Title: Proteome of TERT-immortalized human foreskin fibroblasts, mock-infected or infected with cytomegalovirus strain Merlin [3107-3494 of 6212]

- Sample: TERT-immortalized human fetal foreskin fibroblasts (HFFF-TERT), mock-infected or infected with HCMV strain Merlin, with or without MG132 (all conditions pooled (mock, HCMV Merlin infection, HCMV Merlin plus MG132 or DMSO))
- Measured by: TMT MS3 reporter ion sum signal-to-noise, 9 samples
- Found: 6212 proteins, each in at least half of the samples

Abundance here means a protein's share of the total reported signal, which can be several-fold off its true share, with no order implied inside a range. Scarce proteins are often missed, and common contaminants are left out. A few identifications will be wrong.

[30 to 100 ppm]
- AARSD1 – Alanyl-tRNA editing protein Aarsd1 [Q9BTE6]
- ABI1 – Abl interactor 1 [Q8IZP0]
- ABI2 – Abl interactor 2 [Q9NYB9]
- ACAD11 – Acyl-CoA dehydrogenase family member 11 [Q709F0]
- ACTR1A – Alpha-centractin [P61163]
- AEBP1 – Adipocyte enhancer-binding protein 1 [Q8IUX7]
- AGPAT3 – 1-acyl-sn-glycerol-3-phosphate acyltransferase gamma [Q9NRZ7]
- AGRN – Agrin [O00468]
- AK1 – Adenylate kinase isoenzyme 1 [P00568]
- AKAP1 – A-kinase anchor protein 1, mitochondrial [Q92667]
- ALG2 – Alpha-1,3/1,6-mannosyltransferase ALG2 [Q9H553]
- ANAPC5 – Anaphase-promoting complex subunit 5 [Q9UJX4]
- AP1S1 – AP-1 complex subunit sigma-1A [P61966]
- APOBEC3C – DNA dC->dU-editing enzyme APOBEC-3C [Q9NRW3]
- APPBP2 – Amyloid protein-binding protein 2 [Q92624]
- APRT – Adenine phosphoribosyltransferase [P07741]
- ARFGEF2 – Brefeldin A-inhibited guanine nucleotide-exchange protein 2 [Q9Y6D5]
- ARIH1 – E3 ubiquitin-protein ligase ARIH1 [Q9Y4X5]
- ARL1 – ADP-ribosylation factor-like protein 1 [P40616]
- ARMC1 – Armadillo repeat-containing protein 1 [Q9NVT9]
- ARMC10 – Armadillo repeat-containing protein 10 [Q8N2F6]
- ARRB1 – Beta-arrestin-1 [P49407]
- ATAD2 – ATPase family AAA domain-containing protein 2 [Q6PL18]
- ATG12 – Ubiquitin-like protein ATG12 [O94817]
- ATP6AP2 – Renin receptor [O75787]
- ATP6V1F – V-type proton ATPase subunit F [Q16864]
- BABAM1 – BRISC and BRCA1-A complex member 1 [Q9NWV8]
- BACH1 – Transcription regulator protein BACH1 [O14867]
- BAG1 – BAG family molecular chaperone regulator 1 [Q99933]
- BAG6 – Large proline-rich protein BAG6 [P46379]
- BAX – Apoptosis regulator BAX [Q07812]
- BBX – HMG box transcription factor BBX [Q8WY36]
- BCAS3 – BCAS3 microtubule associated cell migration factor [Q9H6U6]
- BCKDHB – 2-oxoisovalerate dehydrogenase subunit beta, mitochondrial [P21953]
- BCR – Breakpoint cluster region protein [P11274]
- BICC1 – Protein bicaudal C homolog 1 [Q9H694]
- BIN3 – Bridging integrator 3 [Q9NQY0]
- BLVRA – Biliverdin reductase A [P53004]
- BNIP1 – Vesicle transport protein SEC20 [Q12981]
- BRCC3 – Lys-63-specific deubiquitinase BRCC36 [P46736]
- BRD8 – Bromodomain-containing protein 8 [Q9H0E9]
- BRD9 – Bromodomain-containing protein 9 [Q9H8M2]
- BST1 – ADP-ribosyl cyclase/cyclic ADP-ribose hydrolase 2 [Q10588]
- BUD31 – Protein BUD31 homolog [P41223]
- C11orf68 – UPF0696 protein C11orf68 [Q9H3H3]
- C2CD5 – C2 domain-containing protein 5 [Q86YS7]
- C3 – Complement C3 [P01024]
- CASP6 – Caspase-6 [P55212]
- CCDC50 – Coiled-coil domain-containing protein 50 [Q8IVM0]
- CCZ1B – Vacuolar fusion protein CCZ1 homolog B [P86790]
- CD47 – Leukocyte surface antigen CD47 [Q08722]
- CD59 – CD59 glycoprotein [P13987]
- CDK5 – Cyclin-dependent kinase 5 [Q00535]
- CDK6 – Cyclin-dependent kinase 6 [Q00534]
- CDR2 – Cerebellar degeneration-related protein 2 [Q01850]
- CEP350 – Centrosome-associated protein 350 [Q5VT06]
- CHD8 – Chromodomain-helicase-DNA-binding protein 8 [Q9HCK8]
- CHMP2A – Charged multivesicular body protein 2a [O43633]
- CIP2A – Protein CIP2A [Q8TCG1]
- CIT – Citron Rho-interacting kinase [O14578]
- CKB – Creatine kinase B-type [P12277]
- CLN5 – Bis(monoacylglycero)phosphate synthase CLN5 [O75503]
- CLP1 – Polyribonucleotide 5'-hydroxyl-kinase Clp1 [Q92989]
- CNPY2 – Protein canopy homolog 2 [Q9Y2B0]
- CNPY3 – Protein canopy homolog 3 [Q9BT09]
- CNTNAP1 – Contactin-associated protein 1 [P78357]
- COIL – Coilin [P38432]
- COL16A1 – Collagen alpha-1(XVI) chain [Q07092]
- COMMD9 – COMM domain-containing protein 9 [Q9P000]
- COPS7A – COP9 signalosome complex subunit 7a [Q9UBW8]
- COPZ2 – Coatomer subunit zeta-2 [Q9P299]
- COTL1 – Coactosin-like protein [Q14019]
- COX6B1 – Cytochrome c oxidase subunit 6B1 [P14854]
- CSNK1G3 – Casein kinase I isoform gamma-3 [Q9Y6M4]
- CTSC – Dipeptidyl peptidase 1 [P53634]
- CTSK – Cathepsin K [P43235]
- CWC27 – Spliceosome-associated protein CWC27 homolog [Q6UX04]
- DCAF13 – DDB1- and CUL4-associated factor 13 [Q9NV06]
- DDRGK1 – DDRGK domain-containing protein 1 [Q96HY6]
- DDX49 – Probable ATP-dependent RNA helicase DDX49 [Q9Y6V7]
- DDX60 – Probable ATP-dependent RNA helicase DDX60 [Q8IY21]
- DENND10 – DENN domain-containing protein 10 [Q8TCE6]
- DENND4C – DENN domain-containing protein 4C [Q5VZ89]
- DFFA – DNA fragmentation factor subunit alpha [O00273]
- DHCR7 – 7-dehydrocholesterol reductase [Q9UBM7]
- DHRS7B – Dehydrogenase/reductase SDR family member 7B [Q6IAN0]
- DHTKD1 – 2-oxoadipate dehydrogenase complex component E1 [Q96HY7]
- DIABLO – Diablo IAP-binding mitochondrial protein [Q9NR28]
- DMAP1 – DNA methyltransferase 1-associated protein 1 [Q9NPF5]
- DNAJC1 – DnaJ homolog subfamily C member 1 [Q96KC8]
- DNAJC6 – Auxilin [O75061]
- DNASE2 – Deoxyribonuclease-2-alpha [O00115]
- ECSIT – Evolutionarily conserved signaling intermediate in Toll pathway, mitochondrial [Q9BQ95]
- EEF2K – Eukaryotic elongation factor 2 kinase [O00418]
- EIF1B – Eukaryotic translation initiation factor 1b [O60739]
- EIF2B2 – Translation initiation factor eIF2B subunit beta [P49770]
- EIF2B5 – Translation initiation factor eIF2B subunit epsilon [Q13144]
- EIPR1 – EARP and GARP complex-interacting protein 1 [Q53HC9]
- ELN – Elastin [P15502]
- ENOPH1 – Enolase-phosphatase E1 [Q9UHY7]
- ENSA – Alpha-endosulfine [O43768]
- ERCC2 – General transcription and DNA repair factor IIH helicase subunit XPD [P18074]
- ERCC6 – DNA excision repair protein ERCC-6 [Q03468]
- ERGIC1 – Endoplasmic reticulum-Golgi intermediate compartment protein 1 [Q969X5]
- EXD2 – Exonuclease 3'-5' domain-containing protein 2 [Q9NVH0]
- EXOC8 – Exocyst complex component 8 [Q8IYI6]
- EXOSC2 – Exosome complex component RRP4 [Q13868]
- EXOSC9 – Exosome complex component RRP45 [Q06265]
- FABP5 – Fatty acid-binding protein 5 [Q01469]
- FAF1 – FAS-associated factor 1 [Q9UNN5]
- FAH – Fumarylacetoacetase [P16930]
- FANCI – Fanconi anemia group I protein [Q9NVI1]
- FASTKD5 – FAST kinase domain-containing protein 5, mitochondrial [Q7L8L6]
- FBXO11 – F-box only protein 11 [Q86XK2]
- FBXO3 – F-box only protein 3 [Q9UK99]
- FDXR – NADPH:adrenodoxin oxidoreductase, mitochondrial [P22570]
- FIS1 – Mitochondrial fission 1 protein [Q9Y3D6]
- FLYWCH2 – FLYWCH family member 2 [Q96CP2]
- FMNL1 – Formin-like protein 1 [O95466]
- FNTB – Protein farnesyltransferase subunit beta [P49356]
- FOSL2 – Fos-related antigen 2 [P15408]
- FUCA2 – Plasma alpha-L-fucosidase [Q9BTY2]
- GABPA – GA-binding protein alpha chain [Q06546]
- GAR1 – H/ACA ribonucleoprotein complex subunit 1 [Q9NY12]
- GCC1 – GRIP and coiled-coil domain-containing protein 1 [Q96CN9]
- GCLC – Glutamate--cysteine ligase catalytic subunit [P48506]
- GFM2 – Ribosome-releasing factor 2, mitochondrial [Q969S9]
- GGA3 – ADP-ribosylation factor-binding protein GGA3 [Q9NZ52]
- GGCX – Vitamin K-dependent gamma-carboxylase [P38435]
- gH – Envelope glycoprotein H [Q6SW67] from Human cytomegalovirus
- GLE1 – mRNA export factor GLE1 [Q53GS7]
- GLMN – Glomulin [Q92990]
- GNB1 – Guanine nucleotide-binding protein G(I)/G(S)/G(T) subunit beta-1 [P62873]
- GPD1L – Glycerol-3-phosphate dehydrogenase 1-like protein [Q8N335]
- GPSM1 – G-protein-signaling modulator 1 [Q86YR5]
- GRWD1 – Glutamate-rich WD repeat-containing protein 1 [Q9BQ67]
- GSTM4 – Glutathione S-transferase Mu 4 [Q03013]
- GXYLT1 – Glucoside xylosyltransferase 1 [Q4G148]
- HACD3 – Very-long-chain (3R)-3-hydroxyacyl-CoA dehydratase 3 [Q9P035]
- HAGH – Hydroxyacylglutathione hydrolase, mitochondrial [Q16775]
- HARS2 – Histidine--tRNA ligase, mitochondrial [P49590]
- HEBP2 – Heme-binding protein 2 [Q9Y5Z4]
- HELLS – Lymphoid-specific helicase [Q9NRZ9]
- HLA-C – HLA class I histocompatibility antigen, C alpha chain [P10321]
- HOMER3 – Homer protein homolog 3 [Q9NSC5]
- HPS3 – BLOC-2 complex member HPS3 [Q969F9]
- HRAS – GTPase HRas [P01112]
- IGFBP5 – Insulin-like growth factor-binding protein 5 [P24593]
- INTS14 – Integrator complex subunit 14 [Q96SY0]
- INTS7 – Integrator complex subunit 7 [Q9NVH2]
- ISOC1 – Isochorismatase domain-containing protein 1 [Q96CN7]
- ITPRIP – Inositol 1,4,5-trisphosphate receptor-interacting protein [Q8IWB1]
- JPH2 – Junctophilin-2 [Q9BR39]
- KGD4 – Alpha-ketoglutarate dehydrogenase component 4 [P82909]
- KHDRBS3 – KH domain-containing, RNA-binding, signal transduction-associated protein 3 [O75525]
- KIF13A – Kinesin-like protein KIF13A [Q9H1H9]
- KIF1C – Kinesin-like protein KIF1C [O43896]
- KIF22 – Kinesin-like protein KIF22 [Q14807]
- KIF3A – Kinesin-like protein KIF3A [Q9Y496]
- KIF4A – Chromosome-associated kinesin KIF4A [O95239]
- L3MBTL3 – Lethal(3)malignant brain tumor-like protein 3 [Q96JM7]
- LACTB – Serine beta-lactamase-like protein LACTB, mitochondrial [P83111]
- LCLAT1 – Lysocardiolipin acyltransferase 1 [Q6UWP7]
- LIG1 – DNA ligase 1 [P18858]
- LIMD1 – LIM domain-containing protein 1 [Q9UGP4]
- LIN54 – Protein lin-54 homolog [Q6MZP7]
- LOX – Protein-lysine 6-oxidase [P28300]
- LRCH1 – Leucine-rich repeat and calponin homology domain-containing protein 1 [Q9Y2L9]
- LSM8 – U6 snRNA-associated Sm-like protein LSm8 [O95777]
- M6PR – Cation-dependent mannose-6-phosphate receptor [P20645]
- MAB21L1 – Putative nucleotidyltransferase MAB21L1 [Q13394]
- MAIP1 – m-AAA protease-interacting protein 1, mitochondrial [Q8WWC4]
- MAN1B1 – Endoplasmic reticulum mannosyl-oligosaccharide 1,2-alpha-mannosidase [Q9UKM7]
- MAP2K1 – Dual specificity mitogen-activated protein kinase kinase 1 [Q02750]
- MAP3K7 – Mitogen-activated protein kinase kinase kinase 7 [O43318]
- MAP4K4 – Mitogen-activated protein kinase kinase kinase kinase 4 [O95819]
- MAPK9 – Mitogen-activated protein kinase 9 [P45984]
- MARK3 – MAP/microtubule affinity-regulating kinase 3 [P27448]
- MCEE – Methylmalonyl-CoA epimerase, mitochondrial [Q96PE7]
- MCUR1 – Mitochondrial calcium uniporter regulator 1 [Q96AQ8]
- MED16 – Mediator of RNA polymerase II transcription subunit 16 [Q9Y2X0]
- MED24 – Mediator of RNA polymerase II transcription subunit 24 [O75448]
- MGAT1 – Alpha-1,3-mannosyl-glycoprotein 2-beta-N-acetylglucosaminyltransferase [P26572]
- MGMT – Methylated-DNA--protein-cysteine methyltransferase [P16455]
- MMP2 – 72 kDa type IV collagenase [P08253]
- MOB1B – MOB kinase activator 1B [Q7L9L4]
- MOB4 – MOB-like protein phocein [Q9Y3A3]
- MPHOSPH8 – M-phase phosphoprotein 8 [Q99549]
- MPST – 3-mercaptopyruvate sulfurtransferase [P25325]
- MRPL17 – Large ribosomal subunit protein bL17m [Q9NRX2]
- MRPL2 – Large ribosomal subunit protein uL2m [Q5T653]
- MRPL3 – Large ribosomal subunit protein uL3m [P09001]
- MRPL35 – Large ribosomal subunit protein bL35m [Q9NZE8]
- MRPL9 – Large ribosomal subunit protein bL9m [Q9BYD2]
- MRPS11 – Small ribosomal subunit protein uS11m [P82912]
- MRPS22 – Small ribosomal subunit protein mS22 [P82650]
- MRPS35 – Small ribosomal subunit protein mS35 [P82673]
- MRPS9 – Small ribosomal subunit protein uS9m [P82933]
- MSRB3 – Methionine-R-sulfoxide reductase B3 [Q8IXL7]
- MT-ATP8 – ATP synthase F(0) complex subunit 8 [P03928]
- MTPAP – Poly(A) RNA polymerase, mitochondrial [Q9NVV4]
- MTX1 – Metaxin-1 [Q13505]
- MUL1 – Mitochondrial ubiquitin ligase activator of NFKB 1 [Q969V5]
- MYG1 – MYG1 exonuclease [Q9HB07]
- NAB2 – NGFI-A-binding protein 2 [Q15742]
- NADK2 – NAD kinase 2, mitochondrial [Q4G0N4]
- NARS2 – Asparaginyl-tRNA synthetase [Q96I59]
- NCAPG – Condensin complex subunit 3 [Q9BPX3]
- NCAPH – Condensin complex subunit 2 [Q15003]
- NCEH1 – Neutral cholesterol ester hydrolase 1 [Q6PIU2]
- NDC80 – Kinetochore protein NDC80 homolog [O14777]
- NDUFAF4 – NADH dehydrogenase [ubiquinone] 1 alpha subcomplex assembly factor 4 [Q9P032]
- NDUFB6 – NADH dehydrogenase [ubiquinone] 1 beta subcomplex subunit 6 [O95139]
- NECAP2 – Adaptin ear-binding coat-associated protein 2 [Q9NVZ3]
- NEFH – Neurofilament heavy polypeptide [P12036]
- NEU1 – Sialidase-1 [Q99519]
- NF2 – Merlin [P35240]
- NFXL1 – NF-X1-type zinc finger protein NFXL1 [Q6ZNB6]
- NGLY1 – Peptide-N(4)-(N-acetyl-beta-glucosaminyl)asparagine amidase [Q96IV0]
- NIP7 – 60S ribosome subunit biogenesis protein NIP7 homolog [Q9Y221]
- NMI – N-myc-interactor [Q13287]
- NOL8 – Nucleolar protein 8 [Q76FK4]
- NRP2 – Neuropilin-2 [O60462]
- NTN4 – Netrin-4 [Q9HB63]
- NUB1 – NEDD8 ultimate buster 1 [Q9Y5A7]
- NUP35 – Nucleoporin NUP35 [Q8NFH5]
- NUSAP1 – Nucleolar and spindle-associated protein 1 [Q9BXS6]
- OGFR – Opioid growth factor receptor [Q9NZT2]
- ORC2 – Origin recognition complex subunit 2 [Q13416]
- ORC3 – Origin recognition complex subunit 3 [Q9UBD5]
- OSBPL5 – Oxysterol-binding protein-related protein 5 [Q9H0X9]
- OSTF1 – Osteoclast-stimulating factor 1 [Q92882]
- OTUB1 – Ubiquitin thioesterase OTUB1 [Q96FW1]
- OTUD4 – OTU domain-containing protein 4 [Q01804]
- OXA1L – Mitochondrial inner membrane protein OXA1L [Q15070]
- P3H2 – Prolyl 3-hydroxylase 2 [Q8IVL5]
- PALS2 – Protein PALS2 [Q9NZW5]
- PAPOLG – Poly(A) polymerase gamma [Q9BWT3]
- PARD3 – Partitioning defective 3 homolog [Q8TEW0]
- PAXX – Protein PAXX [Q9BUH6]
- PDCD5 – Programmed cell death protein 5 [O14737]
- PDE12 – 2',5'-phosphodiesterase 12 [Q6L8Q7]
- PDE2A – cGMP-dependent 3',5'-cyclic phosphodiesterase [O00408]
- PDHX – Pyruvate dehydrogenase protein X component, mitochondrial [O00330]
- PDP1 – [Pyruvate dehydrogenase [acetyl-transferring]]-phosphatase 1, mitochondrial [Q9P0J1]
- PDZD8 – PDZ domain-containing protein 8 [Q8NEN9]
- PEA15 – Astrocytic phosphoprotein PEA-15 [Q15121]
- PELO – Protein pelota homolog [Q9BRX2]
- PEX5 – Peroxisomal targeting signal 1 receptor [P50542]
- PFDN4 – Prefoldin subunit 4 [Q9NQP4]
- PFKFB3 – 6-phosphofructo-2-kinase/fructose-2,6-bisphosphatase 3 [Q16875]
- PGM2L1 – Glucose 1,6-bisphosphate synthase [Q6PCE3]
- PHKB – Phosphorylase b kinase regulatory subunit beta [Q93100]
- PIK3R1 – Phosphatidylinositol 3-kinase regulatory subunit alpha [P27986]
- PLPBP – Pyridoxal phosphate homeostasis protein [O94903]
- PNKP – Bifunctional polynucleotide phosphatase/kinase [Q96T60]
- POLA2 – DNA polymerase alpha subunit B [Q14181]
- POLR1F – DNA-directed RNA polymerase I subunit RPA43 [Q3B726]
- PPIP5K2 – Inositol hexakisphosphate and diphosphoinositol-pentakisphosphate kinase 2 [O43314]
- PPP1R9B – Neurabin-2 [Q96SB3]
- PPP3CB – Serine/threonine-protein phosphatase 2B catalytic subunit beta isoform [P16298]
- PPP4R1 – Serine/threonine-protein phosphatase 4 regulatory subunit 1 [Q8TF05]
- PRDM2 – PR domain zinc finger protein 2 [Q13029]
- PRKD2 – Serine/threonine-protein kinase D2 [Q9BZL6]
- PRKRA – Interferon-inducible double-stranded RNA-dependent protein kinase activator A [O75569]
- PRPF18 – Pre-mRNA-splicing factor 18 [Q99633]
- PRPSAP1 – Phosphoribosyl pyrophosphate synthase-associated protein 1 [Q14558]
- PRSS23 – Serine protease 23 [O95084]
- PTGFRN – Prostaglandin F2 receptor negative regulator [Q9P2B2]
- PTP4A1 – Protein tyrosine phosphatase type IVA 1 [Q93096]
- PUS1 – Pseudouridylate synthase 1 homolog [Q9Y606]
- PXK – PX domain-containing protein kinase-like protein [Q7Z7A4]
- QRICH1 – Transcriptional regulator QRICH1 [Q2TAL8]
- QTRT1 – Queuine tRNA-ribosyltransferase catalytic subunit 1 [Q9BXR0]
- RAB12 – Ras-related protein Rab-12 [Q6IQ22]
- RABGEF1 – Rab5 GDP/GTP exchange factor [Q9UJ41]
- RABGGTB – Geranylgeranyl transferase type-2 subunit beta [P53611]
- RABL6 – Rab-like protein 6 [Q3YEC7]
- RAD23A – UV excision repair protein RAD23 homolog A [P54725]
- RBM12B – RNA-binding protein 12B [Q8IXT5]
- RBM22 – Pre-mRNA-splicing factor RBM22 [Q9NW64]
- RCL1 – RNA 3'-terminal phosphate cyclase-like protein [Q9Y2P8]
- REXO4 – RNA exonuclease 4 [Q9GZR2]
- RFC5 – Replication factor C subunit 5 [P40937]
- RFX1 – MHC class II regulatory factor RFX1 [P22670]
- RIOK2 – Serine/threonine-protein kinase RIO2 [Q9BVS4]
- RL12 – Uncharacterized protein RL12 [Q6SWD0] from Human cytomegalovirus
- RMDN3 – Regulator of microtubule dynamics protein 3 [Q96TC7]
- RND3 – Rho-related GTP-binding protein RhoE [P61587]
- RNF14 – E3 ubiquitin-protein ligase RNF14 [Q9UBS8]
- RPF2 – Ribosome production factor 2 homolog [Q9H7B2]
- RPS6KB1 – Ribosomal protein S6 kinase beta-1 [P23443]
- RRP15 – RRP15-like protein [Q9Y3B9]
- RRP36 – Ribosomal RNA processing protein 36 homolog [Q96EU6]
- RTN3 – Reticulon-3 [O95197]
- RUNX1 – Runt-related transcription factor 1 [Q01196]
- RXRB – Retinoic acid receptor RXR-beta [P28702]
- SAAL1 – Protein SAAL1 [Q96ER3]
- SAP18 – Histone deacetylase complex subunit SAP18 [O00422]
- SAP30BP – SAP30-binding protein [Q9UHR5]
- SEMA3B – Semaphorin-3B [Q13214]
- SENP1 – Sentrin-specific protease 1 [Q9P0U3]
- SENP6 – Sentrin-specific protease 6 [Q9GZR1]
- SERPINF1 – Pigment epithelium-derived factor [P36955]
- SETD2 – Histone-lysine N-methyltransferase SETD2 [Q9BYW2]
- SH3PXD2A – SH3 and PX domain-containing protein 2A [Q5TCZ1]
- SIL1 – Nucleotide exchange factor SIL1 [Q9H173]
- SIRT1 – NAD-dependent protein deacetylase sirtuin-1 [Q96EB6]
- SLC1A5 – Neutral amino acid transporter B(0) [Q15758]
- SMAD4 – Mothers against decapentaplegic homolog 4 [Q13485]
- SMN1 – Survival motor neuron protein [Q16637]
- SNX17 – Sorting nexin-17 [Q15036]
- SNX33 – Sorting nexin-33 [Q8WV41]
- SOAT1 – Sterol O-acyltransferase 1 [P35610]
- SPR – Sepiapterin reductase [P35270]
- SPTY2D1 – Protein SPT2 homolog [Q68D10]
- SREK1 – Splicing regulatory glutamine/lysine-rich protein 1 [Q8WXA9]
- SRPK1 – SRSF protein kinase 1 [Q96SB4]
- SRSF8 – Serine/arginine-rich splicing factor 8 [Q9BRL6]
- SSR3 – Translocon-associated protein subunit gamma [Q9UNL2]
- STAMBP – STAM-binding protein [O95630]
- STK4 – Serine/threonine-protein kinase 4 [Q13043]
- STON1 – Stonin-1 [Q9Y6Q2]
- STX12 – Syntaxin-12 [Q86Y82]
- STX5 – Syntaxin-5 [Q13190]
- SURF1 – Surfeit locus protein 1 [Q15526]
- SYNJ1 – Synaptojanin-1 [O43426]
- SYPL1 – Synaptophysin-like protein 1 [Q16563]
- TACC2 – Transforming acidic coiled-coil-containing protein 2 [O95359]
- TACO1 – Translational activator of cytochrome c oxidase 1 [Q9BSH4]
- TANGO6 – Transport and Golgi organization protein 6 homolog [Q9C0B7]
- TAP2 – Antigen peptide transporter 2 [Q03519]
- TAPBP – Tapasin [O15533]
- TCEAL3 – Transcription elongation factor A protein-like 3 [Q969E4]
- TCIRG1 – V-type proton ATPase 116 kDa subunit a 3 [Q13488]
- TDRD3 – Tudor domain-containing protein 3 [Q9H7E2]
- TGOLN2 – Trans-Golgi network integral membrane protein 2 [O43493]
- THOC6 – THO complex subunit 6 [Q86W42]
- TIMP1 – Metalloproteinase inhibitor 1 [P01033]
- TLE3 – Transducin-like enhancer protein 3 [Q04726]
- TMA16 – Translation machinery-associated protein 16 [Q96EY4]
- TMEM181 – Transmembrane protein 181 [Q9P2C4]
- TMEM245 – Transmembrane protein 245 [Q9H330]
- TMOD2 – Tropomodulin-2 [Q9NZR1]
- TNPO3 – Transportin-3 [Q9Y5L0]
- TOX4 – TOX high mobility group box family member 4 [O94842]
- TPST2 – Protein-tyrosine sulfotransferase 2 [O60704]
- TRIM24 – Transcription intermediary factor 1-alpha [O15164]
- TRIM33 – E3 ubiquitin-protein ligase TRIM33 [Q9UPN9]
- TRIP10 – Cdc42-interacting protein 4 [Q15642]
- TRMT1 – tRNA (guanine(26)-N(2))-dimethyltransferase [Q9NXH9]
- TRMT112 – Multifunctional methyltransferase subunit TRM112-like protein [Q9UI30]
- TRS1 – Protein TRS1 [Q6SVX2] from Human cytomegalovirus
- TSC22D1 – TSC22 domain family protein 1 [Q15714]
- TSC22D4 – TSC22 domain family protein 4 [Q9Y3Q8]
- UBAP2 – Ubiquitin-associated protein 2 [Q5T6F2]
- UBE2R2 – Ubiquitin-conjugating enzyme E2 R2 [Q712K3]
- UBR3 – E3 ubiquitin-protein ligase UBR3 [Q6ZT12]
- UCHL3 – Ubiquitin carboxyl-terminal hydrolase isozyme L3 [P15374]
- UHRF2 – E3 ubiquitin-protein ligase UHRF2 [Q96PU4]
- UL141 – Protein UL141 [Q6RJQ3] from Human cytomegalovirus
- US12 – Uncharacterized protein US12 [F5HE44] from Human cytomegalovirus
- UTP15 – U3 small nucleolar RNA-associated protein 15 homolog [Q8TED0]
- UTP3 – Something about silencing protein 10 [Q9NQZ2]
- VAV2 – Guanine nucleotide exchange factor VAV2 [P52735]
- VPS25 – Vacuolar protein-sorting-associated protein 25 [Q9BRG1]
- VPS26B – Vacuolar protein sorting-associated protein 26B [Q4G0F5]
- VPS4A – Vacuolar protein sorting-associated protein 4A [Q9UN37]
- VPS51 – Vacuolar protein sorting-associated protein 51 homolog [Q9UID3]
- WARS2 – Tryptophan--tRNA ligase, mitochondrial [Q9UGM6]
- WBP4 – WW domain-binding protein 4 [O75554]
- WDR4 – tRNA (guanine-N(7)-)-methyltransferase non-catalytic subunit WDR4 [P57081]
- WDR46 – WD repeat-containing protein 46 [O15213]
- WDR91 – WD repeat-containing protein 91 [A4D1P6]
- WRN – Bifunctional 3'-5' exonuclease/ATP-dependent helicase WRN [Q14191]
- XPNPEP3 – Xaa-Pro aminopeptidase 3 [Q9NQH7]
- XRCC1 – DNA repair protein XRCC1 [P18887]
- YARS2 – Tyrosine--tRNA ligase, mitochondrial [Q9Y2Z4]
- YEATS2 – YEATS domain-containing protein 2 [Q9ULM3]
- ZC3H13 – Zinc finger CCCH domain-containing protein 13 [Q5T200]
- ZDHHC13 – Palmitoyltransferase ZDHHC13 [Q8IUH4]
- ZHX2 – Zinc fingers and homeoboxes protein 2 [Q9Y6X8]
- ZMIZ1 – Zinc finger MIZ domain-containing protein 1 [Q9ULJ6]
- ZMYM2 – Zinc finger MYM-type protein 2 [Q9UBW7]
- ZMYND8 – MYND-type zinc finger-containing chromatin reader ZMYND8 [Q9ULU4]
- ZNF281 – Zinc finger protein 281 [Q9Y2X9]
- ZNF512B – Zinc finger protein 512B [Q96KM6]
- ZZEF1 – Zinc finger ZZ-type and EF-hand domain-containing protein 1 [O43149]